**Zea mays LOC100284817, Phosphoserine aminotransferase**

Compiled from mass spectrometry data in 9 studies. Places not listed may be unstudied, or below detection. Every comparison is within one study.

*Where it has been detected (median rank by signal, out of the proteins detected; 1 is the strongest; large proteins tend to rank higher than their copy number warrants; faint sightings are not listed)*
- root | rank 150 of 1000 (4 studies, 48 to 450)
- root (Zea mays with Herbaspirillum seropedicae) | rank 200 of 1000 (1 study)
- callus | rank 360 of 1400 (1 study)
- leaf | rank 560 of 1500 (3 studies, 160 to 770)
- embryo | rank 680 of 1700 (1 study)

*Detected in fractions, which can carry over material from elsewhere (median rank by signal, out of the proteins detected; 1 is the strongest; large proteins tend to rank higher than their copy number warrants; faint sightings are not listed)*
- leaf, depleted of abundant proteins | rank 250 of 2100 (1 study)
- root, soluble fraction | rank 290 of 1100 (1 study)

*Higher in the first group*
- callus induced from immature embryo (one month) vs immature embryo, in callus induced in culture from immature zygotic embryos of maize Tuxpeño VS-535 vs immature zygotic embryos of maize Tuxpeño VS-535: 2.5-fold (n=3)
- callus induced from mature embryo (one month) vs mature embryo, in callus induced in culture from mature zygotic embryos of maize Tuxpeño VS-535 vs mature zygotic embryos of maize Tuxpeño VS-535: 3.2-fold (n=3)

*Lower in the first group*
- low nitrogen (10% N) vs high nitrogen (100% N), in roots of popcorn inbred line P2 (high nitrogen use efficiency) at V6 stage: 1.9-fold (n=3)